Negative-mode metabolite panel of spleen from young male C57BL/6J mice

Young male C57BL/6J mice, about three months old, received an intraperitoneal saline injection as a control. Their spleens were flash-frozen three hours later. Polar metabolites in the spleens were measured with a targeted negative-mode triple-quadrupole LC-MS/MS panel.

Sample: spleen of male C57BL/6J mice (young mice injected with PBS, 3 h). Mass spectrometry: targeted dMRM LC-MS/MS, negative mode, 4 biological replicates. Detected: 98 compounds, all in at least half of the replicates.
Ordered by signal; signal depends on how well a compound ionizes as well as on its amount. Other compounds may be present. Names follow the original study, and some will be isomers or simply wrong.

rank,name
1,Malic acid
2,Glutamic acid
3,Aspartic acid
4,Glutathione
5,Taurine
6,Hypoxanthine
7,Uridine
8,Xanthine
9,Glutathione disulfide
10,dGMP
11,IMP
12,Sedoheptulose 7-phosphate
13,Dihydroxyacetone phosphate
14,Lactic acid
15,Arabinose 5-phosphate
16,Phosphoethanolamine
17,Glycerol 3-phosphate
18,N-Acetylaspartic acid
19,Methionine
20,UMP
21,Uric acid
22,Pantothenic acid
23,3-Hydroxybutyric acid
24,Succinic acid
25,Uracil
26,Tyrosine
27,cis-Aconitic acid
28,Ketovaleric acid
29,Tryptophan
30,CMP
31,Malonic acid
32,gamma-Glutamylcysteine
33,Threonine
34,N-Acetylglutamic acid
35,2-Phosphoglyceric acid
36,Glutamine
37,Serine
38,N-Acetylglucosamine phosphate
39,Creatine
40,Ketoleucine
41,Itaconic acid
42,Xanthosine
43,3-Methylpyruvic acid
44,Arginine
45,UDP-N-acetylglucosamine
46,N-Acetylneuraminic acid
47,Cysteine
48,Glyceric acid
49,Quinolinic acid
50,Orotic acid
51,Carnitine
52,Pyruvic acid
53,dCMP
54,2-Oxoglutaric acid
55,dTDP
56,Thiamine
57,"Fructose 1,6-bisphosphate"
58,S-Adenosylhomocysteine
59,Arabinose
60,Maleic acid
61,N-Carbamoylaspartic acid
62,Nicotinic acid mononucleotide
63,5'-Methylthioadenosine
64,Asparagine
65,Gluconic acid
66,Argininosuccinic acid
67,Adenosine
68,Histidine
69,Adenine
70,Adenylosuccinic acid
71,Mevalonic acid
72,Isoleucine
73,Glycine
74,Cytidine
75,Citrulline
76,NAD+
77,cGMP
78,Pyridoxal
79,cAMP
80,Taurocholic acid
81,Maltose
82,dAMP
83,Deoxyribose 5-phosphate
84,Sphinganine
85,Thymine
86,Proline
87,Allantoin
88,Riboflavin
89,Guanine
90,trans-4-Hydroxyproline
91,Leucine
92,4-Pyridoxic acid
93,Acetoacetic acid
94,Nicotinic acid
95,Creatinine
96,FAD
97,Cystine
98,GABA

Besides malic acid, glutamate, aspartate, glutathione and taurine, the purine breakdown products hypoxanthine and xanthine rank high, as does uridine. This fits a tissue with rapid lymphocyte turnover. The spleen also holds a large blood volume.